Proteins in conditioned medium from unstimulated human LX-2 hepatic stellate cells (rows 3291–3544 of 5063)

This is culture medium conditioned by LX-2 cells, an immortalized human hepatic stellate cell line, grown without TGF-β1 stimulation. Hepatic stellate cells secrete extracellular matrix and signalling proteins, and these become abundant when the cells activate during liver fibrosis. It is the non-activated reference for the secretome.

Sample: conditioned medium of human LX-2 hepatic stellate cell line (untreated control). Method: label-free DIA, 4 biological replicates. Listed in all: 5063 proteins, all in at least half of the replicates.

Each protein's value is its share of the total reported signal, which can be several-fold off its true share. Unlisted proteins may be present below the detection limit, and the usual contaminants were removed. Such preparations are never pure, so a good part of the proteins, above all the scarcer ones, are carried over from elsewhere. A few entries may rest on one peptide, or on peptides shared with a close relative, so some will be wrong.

| gene | accession | name | abundance (ppm) | found in | annotated in |
| --- | --- | --- | --- | --- | --- |
| ATP5MF | P56134 | ATP synthase F(0) complex subunit f, mitochondrial | 15 | 4/4 | mitochondrion |
| EPN2 | O95208 | Epsin-2 | 15 | 4/4 | cytoplasm and cytoplasmic vesicle |
| EHBP1L1 | Q8N3D4 | EH domain-binding protein 1-like protein 1 | 15 | 4/4 | endosome |
| KGD4 | P82909 | Alpha-ketoglutarate dehydrogenase component 4 | 15 | 4/4 | mitochondrion |
| LAMTOR1 | Q6IAA8 | Ragulator complex protein LAMTOR1 | 15 | 4/4 | lysosome and late endosome membrane |
| DNAH10 | Q8IVF4 | Dynein axonemal heavy chain 10 | 15 | 4/4 | cytoplasm and cytoskeleton |
| MAP4K5 | Q9Y4K4 | Mitogen-activated protein kinase kinase kinase kinase 5 | 15 | 4/4 | cytoplasm |
| ADAMTSL1 | Q8N6G6 | ADAMTS-like protein 1 | 15 | 4/4 | secreted and extracellular space |
| NMNAT1 | Q9HAN9 | Nicotinamide/nicotinic acid mononucleotide adenylyltransferase 1 | 15 | 4/4 | nucleus |
| RPP30 | P78346 | Ribonuclease P protein subunit p30 | 15 | 4/4 | nucleus and nucleolus |
| RBM12B | Q8IXT5 | RNA-binding protein 12B | 15 | 4/4 |  |
| POLR3F | Q9H1D9 | DNA-directed RNA polymerase III subunit RPC6 | 15 | 4/4 | nucleus |
| LMO7 | Q8WWI1 | LIM domain only protein 7 | 15 | 4/4 |  |
| GPKOW | Q92917 | G-patch domain and KOW motifs-containing protein | 15 | 4/4 | nucleus |
| SPATA33 | Q96N06 | Spermatogenesis-associated protein 33 | 15 | 4/4 | cytoplasm and cytosol |
| SRPK1 | Q96SB4 | SRSF protein kinase 1 | 15 | 4/4 | cytoplasm and nucleus |
| RNF181 | Q9P0P0 | E3 ubiquitin-protein ligase RNF181 | 15 | 4/4 |  |
| C1QL1 | O75973 | C1q-related factor | 15 | 4/4 | secreted |
| NISCH | Q9Y2I1 | Nischarin | 15 | 4/4 | cell membrane and cytoplasm |
| GABPA | Q06546 | GA-binding protein alpha chain | 15 | 4/4 | nucleus |
| GRIPAP1 | Q4V328 | GRIP1-associated protein 1 | 15 | 4/4 | early endosome membrane and recycling endosome membrane |
| IDH3B | O43837 | Isocitrate dehydrogenase [NAD] subunit beta, mitochondrial | 15 | 4/4 | mitochondrion |
| RAB3GAP1 | Q15042 | Rab3 GTPase-activating protein catalytic subunit | 15 | 4/4 | cytoplasm and endoplasmic reticulum |
| YJU2 | Q9BW85 | Splicing factor YJU2 | 15 | 4/4 | nucleus |
| SMARCD1 | Q96GM5 | SWI/SNF-related matrix-associated actin-dependent regulator of chromatin subfamily D member 1 | 15 | 4/4 | nucleus |
| SNX24 | Q9Y343 | Sorting nexin-24 | 15 | 4/4 | cytoplasmic vesicle membrane |
| SBNO2 | Q9Y2G9 | Protein strawberry notch homolog 2 | 15 | 4/4 |  |
| NHLRC3 | Q5JS37 | NHL repeat-containing protein 3 | 15 | 4/4 | secreted |
| TCF20 | Q9UGU0 | Transcription factor 20 | 15 | 4/4 | nucleus |
| PARN | O95453 | Poly(A)-specific ribonuclease PARN | 15 | 4/4 | nucleus and cytoplasm |
| ARL6IP5 | O75915 | PRA1 family protein 3 | 15 | 4/4 | endoplasmic reticulum and cell membrane |
| GTF2A2 | P52657 | Transcription initiation factor IIA subunit 2 | 15 | 4/4 | nucleus |
| TIMM9 | Q9Y5J7 | Mitochondrial import inner membrane translocase subunit Tim9 | 15 | 4/4 | mitochondrion |
| CHKA | P35790 | Choline kinase alpha | 15 | 4/4 | cytoplasm and cytosol |
| COMMD2 | Q86X83 | COMM domain-containing protein 2 | 15 | 4/4 | cytoplasm |
| MIER1 | Q8N108 | Mesoderm induction early response protein 1 | 14 | 4/4 | nucleus and cytoplasm |
| FNTB | P49356 | Protein farnesyltransferase subunit beta | 14 | 4/4 |  |
| INPP4B | O15327 | Inositol polyphosphate 4-phosphatase type II | 14 | 4/4 |  |
| DOCK11 | Q5JSL3 | Dedicator of cytokinesis protein 11 | 14 | 4/4 |  |
| CALCOCO1 | Q9P1Z2 | Calcium-binding and coiled-coil domain-containing protein 1 | 14 | 4/4 | cytoplasm and nucleus |
| COMMD10 | Q9Y6G5 | COMM domain-containing protein 10 | 14 | 4/4 | cytoplasm and nucleus |
| MED10 | Q9BTT4 | Mediator of RNA polymerase II transcription subunit 10 | 14 | 4/4 | nucleus |
| SCRIB | Q14160 | Protein scribble homolog | 14 | 4/4 | cell membrane and cell junction |
| TMCO1 | Q9UM00 | Calcium load-activated calcium channel | 14 | 4/4 | endoplasmic reticulum and Golgi |
| BSDC1 | Q9NW68 | BSD domain-containing protein 1 | 14 | 4/4 |  |
| SKIC8 | Q9GZS3 | Superkiller complex protein 8 | 14 | 4/4 | nucleus and cytoplasm |
| CDK7 | P50613 | Cyclin-dependent kinase 7 | 14 | 4/4 | nucleus and cytoplasm |
| HMMR | O75330 | Hyaluronan mediated motility receptor | 14 | 4/4 | cell surface and cytoplasm |
| UXT | Q9UBK9 | Protein UXT | 14 | 4/4 | cytoplasm and nucleus |
| NMI | Q13287 | N-myc-interactor | 14 | 4/4 | cytoplasm and nucleus |
| ARHGEF4 | Q9NR80 | Rho guanine nucleotide exchange factor 4 | 14 | 4/4 | cytoplasm and cell projection |
| SETD3 | Q86TU7 | Actin-histidine N-methyltransferase | 14 | 4/4 | cytoplasm and nucleus |
| WDR11 | Q9BZH6 | WD repeat-containing protein 11 | 14 | 4/4 | cytoplasm and cytoskeleton |
| COL16A1 | Q07092 | Collagen alpha-1(XVI) chain | 14 | 4/4 | secreted and extracellular space |
| KIF5C | O60282 | Kinesin heavy chain isoform 5C | 14 | 4/4 | cytoplasm and cytoskeleton |
| CBS | P35520 | Cystathionine beta-synthase | 14 | 4/4 | cytoplasm and nucleus |
| BLOC1S3 | Q6QNY0 | Biogenesis of lysosome-related organelles complex 1 subunit 3 | 14 | 4/4 | cytoplasm |
| CDK11B | P21127 | Cyclin-dependent kinase 11B | 14 | 4/4 | cytoplasm and nucleus |
| ARHGEF2 | Q92974 | Rho guanine nucleotide exchange factor 2 | 14 | 4/4 | cytoplasm and cytoskeleton |
| CENPS | Q8N2Z9 | Centromere protein S | 14 | 4/4 | nucleus and chromosome |
| ARL6IP4 | Q66PJ3 | ADP-ribosylation factor-like protein 6-interacting protein 4 | 14 | 4/4 | nucleus and nucleolus |
| TEX10 | Q9NXF1 | Testis-expressed protein 10 | 14 | 4/4 | nucleus and nucleoplasm |
| SARM1 | Q6SZW1 | NAD(+) hydrolase SARM1 | 14 | 4/4 | cytoplasm and cell projection |
| AARSD1 | Q9BTE6 | Alanyl-tRNA editing protein Aarsd1 | 14 | 4/4 | cytoplasm |
| BDH2 | Q9BUT1 | Dehydrogenase/reductase SDR family member 6 | 14 | 4/4 | cytoplasm |
| CPA1/CPB1 | P15085 | Carboxypeptidase A1 | 14 | 4/4 | secreted |
| SPHK1 | Q9NYA1 | Sphingosine kinase 1 | 14 | 4/4 | cytoplasm and nucleus |
| CDK5 | Q00535 | Cyclin-dependent kinase 5 | 14 | 4/4 | cytoplasm and nucleus |
| RNF25 | Q96BH1 | E3 ubiquitin-protein ligase RNF25 | 14 | 4/4 | cytoplasm |
| PTPN2 | P17706 | Tyrosine-protein phosphatase non-receptor type 2 | 14 | 4/4 | endoplasmic reticulum and nucleus |
| REEP5 | Q00765 | Receptor expression-enhancing protein 5 | 14 | 4/4 | endoplasmic reticulum and sarcoplasmic reticulum membrane |
| ANG | P03950 | Angiogenin | 14 | 4/4 | secreted and nucleus |
| PDCD4 | Q53EL6 | Programmed cell death protein 4 | 14 | 4/4 | nucleus and cytoplasm |
| TGM2 | P21980 | Protein-glutamine gamma-glutamyltransferase 2 | 14 | 4/4 | cytoplasm and cytosol |
| KPNA1 | P52294 | Importin subunit alpha-5 | 14 | 4/4 | cytoplasm and nucleus |
| VDAC3 | Q9Y277 | Non-selective voltage-gated ion channel VDAC3 | 14 | 4/4 | mitochondrion and membrane |
| TSPAN4 | O14817 | Tetraspanin-4 | 14 | 4/4 | cell membrane |
| TXNDC16 | Q9P2K2 | Thioredoxin domain-containing protein 16 | 14 | 4/4 | secreted and endoplasmic reticulum |
| PHLDB2 | Q86SQ0 | Pleckstrin homology-like domain family B member 2 | 14 | 4/4 | cytoplasm and cell cortex |
| UPF2 | Q9HAU5 | Regulator of nonsense transcripts 2 | 14 | 4/4 | cytoplasm and perinuclear region |
| IFNAR2 | P48551 | Interferon alpha/beta receptor 2 | 14 | 3/4 | cell membrane and secreted |
| INTS3 | Q68E01 | Integrator complex subunit 3 | 14 | 4/4 | nucleus and cytoplasm |
| CENPF | P49454 | Centromere protein F | 14 | 4/4 | cytoplasm and perinuclear region |
| MACROH2A2 | Q9P0M6 | Core histone macro-H2A.2 | 14 | 4/4 | nucleus and chromosome |
| PMPCA | Q10713 | Mitochondrial-processing peptidase subunit alpha | 14 | 4/4 | mitochondrion |
| TTC39C | Q8N584 | Tetratricopeptide repeat protein 39C | 14 | 4/4 |  |
| PUM1 | Q14671 | Pumilio homolog 1 | 14 | 4/4 | cytoplasm and p-body |
| ATG4B | Q9Y4P1 | Cysteine protease ATG4B | 14 | 4/4 | cytoplasm and cytosol |
| DHPS | P49366 | Deoxyhypusine synthase | 14 | 4/4 |  |
| KXD1 | Q9BQD3 | KxDL motif-containing protein 1 | 14 | 4/4 | lysosome |
| PTPRA | P18433 | Receptor-type tyrosine-protein phosphatase alpha | 14 | 4/4 | cell membrane and cell junction |
| NELFA | Q9H3P2 | Negative elongation factor A | 14 | 4/4 | nucleus |
| MED23 | Q9ULK4 | Mediator of RNA polymerase II transcription subunit 23 | 14 | 4/4 | nucleus |
| POLR2D | O15514 | DNA-directed RNA polymerase II subunit RPB4 | 14 | 4/4 | nucleus |
| DPP8 | Q6V1X1 | Dipeptidyl peptidase 8 | 14 | 4/4 | cytoplasm |
| CTR9 | Q6PD62 | RNA polymerase-associated protein CTR9 homolog | 14 | 4/4 | nucleus |
| AVEN | Q9NQS1 | Cell death regulator Aven | 14 | 4/4 | endomembrane system |
| SUCLA2 | Q9P2R7 | Succinate--CoA ligase [ADP-forming] subunit beta, mitochondrial | 14 | 4/4 | mitochondrion |
| DENND10 | Q8TCE6 | DENN domain-containing protein 10 | 14 | 4/4 | late endosome |
| TMX3 | Q96JJ7 | Protein disulfide-isomerase TMX3 | 14 | 4/4 | endoplasmic reticulum |
| MEAK7 | Q6P9B6 | MTOR-associated protein MEAK7 | 14 | 4/4 | membrane and cytoplasm |
| RB1 | P06400 | Retinoblastoma-associated protein | 14 | 4/4 | nucleus and cytoplasm |
| METAP1 | P53582 | Methionine aminopeptidase 1 | 14 | 4/4 | cytoplasm |
| COG2 | Q14746 | Conserved oligomeric Golgi complex subunit 2 | 14 | 4/4 | Golgi |
| CRAT | P43155 | Carnitine O-acetyltransferase | 14 | 4/4 | endoplasmic reticulum and peroxisome |
| ELP3 | Q9H9T3 | Elongator complex protein 3 | 14 | 4/4 | cytoplasm and nucleus |
| GNE | Q9Y223 | Bifunctional UDP-N-acetylglucosamine 2-epimerase/N-acetylmannosamine kinase | 14 | 4/4 | cytoplasm and cytosol |
| RRP1 | P56182 | Ribosomal RNA processing protein 1 homolog A | 14 | 4/4 | nucleus and nucleolus |
| RSBN1L | Q6PCB5 | Lysine-specific demethylase RSBN1L | 14 | 4/4 | nucleus |
| IPO8 | O15397 | Importin-8 | 14 | 4/4 | cytoplasm and nucleus |
| SDK1 | Q7Z5N4 | Protein sidekick-1 | 14 | 4/4 | cell membrane and synapse |
| TAOK1 | Q7L7X3 | Serine/threonine-protein kinase TAO1 | 14 | 4/4 | cytoplasm |
| DCTN6 | O00399 | Dynactin subunit 6 | 14 | 4/4 | cytoplasm and cytoskeleton |
| HEATR1 | Q9H583 | HEAT repeat-containing protein 1 | 14 | 4/4 | nucleus and nucleolus |
| DCHS2 | Q6V1P9 | Protocadherin-23 | 14 | 4/4 | membrane |
| GALE | Q14376 | UDP-glucose 4-epimerase | 14 | 4/4 |  |
| JMJD6 | Q6NYC1 | Bifunctional arginine demethylase and lysyl-hydroxylase JMJD6 | 14 | 4/4 | nucleus and nucleoplasm |
| UTP25 | Q68CQ4 | U3 small nucleolar RNA-associated protein 25 homolog | 14 | 4/4 | nucleus and nucleolus |
| MASP2 | O00187 | Mannan-binding lectin serine protease 2 | 14 | 4/4 | secreted |
| MMUT | P22033 | Methylmalonyl-CoA mutase, mitochondrial | 14 | 4/4 | mitochondrion and cytoplasm |
| GYS1 | P13807 | Glycogen [starch] synthase, muscle | 14 | 4/4 |  |
| CBL | P22681 | E3 ubiquitin-protein ligase CBL | 14 | 4/4 | cytoplasm and cell membrane |
| FRYL | O94915 | Protein furry homolog-like | 14 | 4/4 |  |
| UBAP2 | Q5T6F2 | Ubiquitin-associated protein 2 | 14 | 4/4 | nucleus and chromosome |
| UTP15 | Q8TED0 | U3 small nucleolar RNA-associated protein 15 homolog | 14 | 4/4 | nucleus and nucleolus |
| SERPINB7 | O75635 | Serpin B7 | 14 | 4/4 | cytoplasm |
| SNX25 | Q9H3E2 | Sorting nexin-25 | 14 | 4/4 | endosome membrane |
| LANCL2 | Q9NS86 | LanC-like protein 2 | 14 | 4/4 | nucleus and cytoplasm |
| SRPRA | P08240 | Signal recognition particle receptor subunit alpha | 14 | 4/4 | endoplasmic reticulum |
| NUBP1 | P53384 | Cytosolic Fe-S cluster assembly factor NUBP1 | 14 | 4/4 | cytoplasm and nucleus |
| PALS2 | Q9NZW5 | Protein PALS2 | 14 | 4/4 | membrane |
| MTMR12 | Q9C0I1 | Myotubularin-related protein 12 | 14 | 4/4 | cytoplasm and sarcoplasmic reticulum |
| TUBB1 | Q9H4B7 | Tubulin beta-1 chain | 13 | 4/4 | cytoplasm and cytoskeleton |
| NEDD4L | Q96PU5 | E3 ubiquitin-protein ligase NEDD4-like | 13 | 4/4 | cytoplasm and Golgi |
| GTSE1 | Q9NYZ3 | G2 and S phase-expressed protein 1 | 13 | 4/4 | cytoplasm and cytoskeleton |
| PMM1 | Q92871 | Phosphomannomutase 1 | 13 | 4/4 | cytoplasm |
| CLASP2 | O75122 | CLIP-associating protein 2 | 13 | 4/4 | cytoplasm and cytoskeleton |
| MED20 | Q9H944 | Mediator of RNA polymerase II transcription subunit 20 | 13 | 4/4 | nucleus |
| KNTC1 | P50748 | Kinetochore-associated protein 1 | 13 | 4/4 | cytoplasm and nucleus |
| JMJD1C | Q15652 | Probable JmjC domain-containing histone demethylation protein 2C | 13 | 4/4 | nucleus |
| CD40 | P25942 | Tumor necrosis factor receptor superfamily member 5 | 13 | 3/4 | cell membrane and secreted |
| MYO19 | Q96H55 | Unconventional myosin-XIX | 13 | 4/4 | mitochondrion and cytoplasm |
| VPS53 | Q5VIR6 | Vacuolar protein sorting-associated protein 53 homolog | 13 | 4/4 | Golgi and endosome membrane |
| CKAP2L | Q8IYA6 | Cytoskeleton-associated protein 2-like | 13 | 4/4 | cytoplasm and cytoskeleton |
| SMURF1 | Q9HCE7 | E3 ubiquitin-protein ligase SMURF1 | 13 | 4/4 | cytoplasm and cell membrane |
| DOCK9 | Q9BZ29 | Dedicator of cytokinesis protein 9 | 13 | 4/4 | endomembrane system |
| MLEC | Q14165 | Malectin | 13 | 4/4 | endoplasmic reticulum |
| RNF7 | Q9UBF6 | RING-box protein 2 | 13 | 4/4 | cytoplasm and nucleus |
| MYO3B | Q8WXR4 | Myosin-IIIb | 13 | 4/4 | cytoplasm and cytoskeleton |
| TXNDC15 | Q96J42 | Thioredoxin domain-containing protein 15 | 13 | 4/4 | cell projection and cilium membrane |
| KIF2C | Q99661 | Kinesin-like protein KIF2C | 13 | 4/4 | cytoplasm and cytoskeleton |
| NFKB2 | Q00653 | Nuclear factor NF-kappa-B p100 subunit | 13 | 4/4 | nucleus and cytoplasm |
| LIG3 | P49916 | DNA ligase 3 | 13 | 4/4 | mitochondrion and nucleus |
| ANPEP | P15144 | Aminopeptidase N | 13 | 4/4 | cell membrane |
| SMARCA2 | P51531 | SWI/SNF-related matrix-associated actin-dependent regulator of chromatin subfamily A member 2 | 13 | 4/4 | nucleus |
| DNMBP | Q6XZF7 | Dynamin-binding protein | 13 | 4/4 | cytoplasm and Golgi |
| ABR | Q12979 | Active breakpoint cluster region-related protein | 13 | 4/4 | cell projection and dendritic spine |
| FAM120A | Q9NZB2 | Constitutive coactivator of PPAR-gamma-like protein 1 | 13 | 4/4 | cytoplasm and cell membrane |
| CFD | P00746 | Complement factor D | 13 | 4/4 | secreted |
| SCAMP3 | O14828 | Secretory carrier-associated membrane protein 3 | 13 | 4/4 | membrane |
| CDC42BPB | Q9Y5S2 | Serine/threonine-protein kinase MRCK beta | 13 | 4/4 | cytoplasm and cell membrane |
| TOR2A | Q5JU69 | Torsin-2A | 13 | 4/4 | endoplasmic reticulum |
| PRKCD | Q05655 | Protein kinase C delta type | 13 | 4/4 | cytoplasm and perinuclear region |
| STXBP5 | Q5T5C0 | Syntaxin-binding protein 5 | 13 | 3/4 | cytoplasm and cell membrane |
| POLDIP3 | Q9BY77 | Polymerase delta-interacting protein 3 | 13 | 4/4 | nucleus and cytoplasm |
| METRN | Q9UJH8 | Meteorin | 13 | 4/4 | secreted |
| NELFCD | Q8IXH7 | Negative elongation factor C/D | 13 | 4/4 | nucleus |
| DOCK3 | Q8IZD9 | Dedicator of cytokinesis protein 3 | 13 | 4/4 | cytoplasm |
| LACTB2 | Q53H82 | Endoribonuclease LACTB2 | 13 | 4/4 | mitochondrion |
| FAM184A | Q8NB25 | Protein FAM184A | 13 | 4/4 | cytoplasm and p-body |
| ERCC3 | P19447 | General transcription and DNA repair factor IIH helicase/translocase subunit XPB | 13 | 4/4 | nucleus |
| PES1 | O00541 | Pescadillo homolog | 13 | 4/4 | nucleus and nucleolus |
| EFNB3 | Q15768 | Ephrin-B3 | 13 | 4/4 | membrane |
| CLSTN2 | Q9H4D0 | Calsyntenin-2 | 13 | 4/4 | postsynaptic cell membrane and endoplasmic reticulum |
| MTM1 | Q13496 | Myotubularin | 13 | 4/4 | cytoplasm and cell membrane |
| TOX4 | O94842 | TOX high mobility group box family member 4 | 13 | 4/4 | nucleus and chromosome |
| MIS12 | Q9H081 | Protein MIS12 homolog | 13 | 4/4 | chromosome and centromere |
| TNS1 | Q9HBL0 | Tensin-1 | 13 | 4/4 | cell surface and cell junction |
| PATL1 | Q86TB9 | Protein PAT1 homolog 1 | 13 | 4/4 | cytoplasm and p-body |
| CDCA3 | Q99618 | Cell division cycle-associated protein 3 | 13 | 4/4 | cytoplasm and cytosol |
| VPS4A | Q9UN37 | Vacuolar protein sorting-associated protein 4A | 13 | 4/4 | late endosome membrane and midbody |
| ZNF830 | Q96NB3 | Zinc finger protein 830 | 13 | 4/4 | nucleus and chromosome |
| EXOC4 | Q96A65 | Exocyst complex component 4 | 13 | 4/4 | midbody and midbody ring |
| TACC2 | O95359 | Transforming acidic coiled-coil-containing protein 2 | 13 | 4/4 | cytoplasm and nucleus |
| PTGES2 | Q9H7Z7 | Prostaglandin E synthase 2 | 13 | 4/4 | Golgi and cytoplasm |
| MBTPS1 | Q14703 | Membrane-bound transcription factor site-1 protease | 13 | 4/4 | endoplasmic reticulum and Golgi |
| CPNE2 | Q96FN4 | Copine-2 | 13 | 4/4 | cytoplasm and nucleus |
| TRIM24 | O15164 | Transcription intermediary factor 1-alpha | 13 | 4/4 | nucleus and cytoplasm |
| MOSPD2 | Q8NHP6 | Motile sperm domain-containing protein 2 | 13 | 4/4 | endoplasmic reticulum |
| RPS6KA1 | Q15418 | Ribosomal protein S6 kinase alpha-1 | 13 | 4/4 | nucleus and cytoplasm |
| NSDHL | Q15738 | Sterol-4-alpha-carboxylate 3-dehydrogenase, decarboxylating | 13 | 4/4 | endoplasmic reticulum and lipid droplet |
| TRPC4/TRPC5 | Q9UBN4 | Short transient receptor potential channel 4 | 13 | 4/4 | cell membrane |
| PCSK1N | Q9UHG2 | ProSAAS | 13 | 4/4 | secreted and Golgi |
| MPG | P29372 | DNA-3-methyladenine glycosylase | 13 | 4/4 | cytoplasm and mitochondrion |
| AFM | P43652 | Afamin | 13 | 4/4 | secreted |
| WDR6 | Q9NNW5 | tRNA (34-2'-O)-methyltransferase regulator WDR6 | 13 | 4/4 | cytoplasm |
| EED | O75530 | Polycomb protein EED | 13 | 4/4 | nucleus and chromosome |
| MAN1B1 | Q9UKM7 | Endoplasmic reticulum mannosyl-oligosaccharide 1,2-alpha-mannosidase | 13 | 4/4 | endoplasmic reticulum |
| TMEM43 | Q9BTV4 | Transmembrane protein 43 | 13 | 4/4 | endoplasmic reticulum and nucleus |
| CKS2 | P33552 | Cyclin-dependent kinases regulatory subunit 2 | 13 | 4/4 |  |
| GOLM2 | Q6P4E1 | Protein GOLM2 | 13 | 4/4 | membrane |
| RBM26 | Q5T8P6 | RNA-binding protein 26 | 13 | 4/4 |  |
| C1orf50 | Q9BV19 | Uncharacterized protein C1orf50 | 13 | 4/4 |  |
| PHAF1 | Q9BSU1 | Phagosome assembly factor 1 | 13 | 4/4 | cytoplasm and preautophagosomal structure |
| NR2C2AP | Q86WQ0 | Nuclear receptor 2C2-associated protein | 13 | 4/4 | nucleus |
| CC2D1B | Q5T0F9 | Coiled-coil and C2 domain-containing protein 1B | 13 | 4/4 | nucleus |
| AHCTF1 | Q8WYP5 | Protein ELYS | 13 | 4/4 | cytoplasm and nucleus |
| PMPCB | O75439 | Mitochondrial-processing peptidase subunit beta | 13 | 4/4 | mitochondrion |
| SLC38A2 | Q96QD8 | Sodium-coupled neutral amino acid symporter 2 | 13 | 4/4 | cell membrane |
| UBP1 | Q9NZI7 | Upstream-binding protein 1 | 13 | 4/4 | nucleus |
| ELP1 | O95163 | Elongator complex protein 1 | 13 | 4/4 | cytoplasm and nucleus |
| FBXO4 | Q9UKT5 | F-box only protein 4 | 13 | 4/4 | cytoplasm |
| PALLD | Q8WX93 | Palladin | 13 | 4/4 | cytoplasm and cytoskeleton |
| CTCF | P49711 | Transcriptional repressor CTCF | 13 | 4/4 | nucleus and nucleoplasm |
| COX7A2 | P14406 | Cytochrome c oxidase subunit 7A2, mitochondrial | 13 | 4/4 | mitochondrion |
| DHCR7 | Q9UBM7 | 7-dehydrocholesterol reductase | 13 | 4/4 | endoplasmic reticulum |
| HAUS4 | Q9H6D7 | HAUS augmin-like complex subunit 4 | 13 | 4/4 | cytoplasm and cytoskeleton |
| XRN1 | Q8IZH2 | 5'-3' exoribonuclease 1 | 13 | 4/4 | cytoplasm |
| LAMTOR5 | O43504 | Ragulator complex protein LAMTOR5 | 13 | 4/4 | lysosome and cytoplasm |
| NOC4L | Q9BVI4 | Nucleolar complex protein 4 homolog | 13 | 4/4 | nucleus and nucleolus |
| TMEM167A | Q8TBQ9 | Protein kish-A | 13 | 4/4 | Golgi |
| CDH6 | P55285 | Cadherin-6 | 13 | 4/4 | cell membrane |
| PLEKHA5 | Q9HAU0 | Pleckstrin homology domain-containing family A member 5 | 13 | 4/4 | cytoplasm |
| TAF10 | Q12962 | Transcription initiation factor TFIID subunit 10 | 13 | 4/4 | nucleus |
| LACTB | P83111 | Serine beta-lactamase-like protein LACTB, mitochondrial | 13 | 4/4 | mitochondrion |
| GLRX5 | Q86SX6 | Glutaredoxin-related protein 5, mitochondrial | 13 | 4/4 | mitochondrion |
| IGF2BP2 | Q9Y6M1 | Insulin-like growth factor 2 mRNA-binding protein 2 | 13 | 4/4 | nucleus and cytoplasm |
| BID | P55957 | BH3-interacting domain death agonist | 13 | 4/4 | cytoplasm and mitochondrion |
| PIK3C3 | Q8NEB9 | Phosphatidylinositol 3-kinase catalytic subunit type 3 | 13 | 4/4 | midbody and late endosome |
| POP1 | Q99575 | Ribonucleases P/MRP protein subunit POP1 | 12 | 4/4 | nucleus and nucleolus |
| EPB41L1 | Q9H4G0 | Band 4.1-like protein 1 | 12 | 4/4 | cytoplasm and cytoskeleton |
| CASP4 | P49662 | Caspase-4 | 12 | 4/4 | cytoplasm and cytosol |
| NPEPL1 | Q8NDH3 | Probable aminopeptidase NPEPL1 | 12 | 4/4 |  |
| RIF1 | Q5UIP0 | Telomere-associated protein RIF1 | 12 | 4/4 | nucleus and chromosome |
| GLIPR2 | Q9H4G4 | Golgi-associated plant pathogenesis-related protein 1 | 12 | 4/4 | Golgi |
| GCNT7 | Q6ZNI0 | Probable beta-1,3-galactosyl-O-glycosyl-glycoprotein beta-1,6-N-acetylglucosaminyltransferase 7 | 12 | 4/4 | Golgi |
| BPHL | Q86WA6 | Serine hydrolase BPHL | 12 | 4/4 | mitochondrion |
| TERF2IP | Q9NYB0 | Telomeric repeat-binding factor 2-interacting protein 1 | 12 | 4/4 | nucleus and cytoplasm |
| VAV2 | P52735 | Guanine nucleotide exchange factor VAV2 | 12 | 4/4 |  |
| LPXN | O60711 | Leupaxin | 12 | 4/4 | cytoplasm and cell junction |
| PPIL2 | Q13356 | RING-type E3 ubiquitin-protein ligase PPIL2 | 12 | 4/4 | nucleus |
| NTAN1 | Q96AB6 | Protein N-terminal asparagine amidohydrolase | 12 | 4/4 | cytoplasm |
| CD320 | Q9NPF0 | CD320 antigen | 12 | 4/4 | cell membrane |
| ASMTL | O95671 | Probable bifunctional dTTP/UTP pyrophosphatase/methyltransferase protein | 12 | 4/4 |  |
| DIP2B | Q9P265 | Disco-interacting protein 2 homolog B | 12 | 4/4 | cell projection and dendrite |
| MYEF2 | Q9P2K5 | Myelin expression factor 2 | 12 | 4/4 | nucleus |
| SNTB2 | Q13425 | Beta-2-syntrophin | 12 | 4/4 | membrane and cytoplasmic vesicle |
| SPC24 | K7EJH0 | Isoform of Q8NBT2, Kinetochore protein Spc24 | 12 | 4/4 |  |
| CELSR2 | Q9HCU4 | Cadherin EGF LAG seven-pass G-type receptor 2 | 12 | 4/4 | cell membrane |
| APPL2 | Q8NEU8 | DCC-interacting protein 13-beta | 12 | 4/4 | early endosome membrane and nucleus |
| F13B | P05160 | Coagulation factor XIII B chain | 12 | 4/4 | secreted |
| TPRKB | Q9Y3C4 | EKC/KEOPS complex subunit TPRKB | 12 | 4/4 | cytoplasm and cytosol |
| MED29 | Q9NX70 | Mediator of RNA polymerase II transcription subunit 29 | 12 | 4/4 | nucleus |
| RAD9A | Q99638 | Cell cycle checkpoint control protein RAD9A | 12 | 4/4 | nucleus |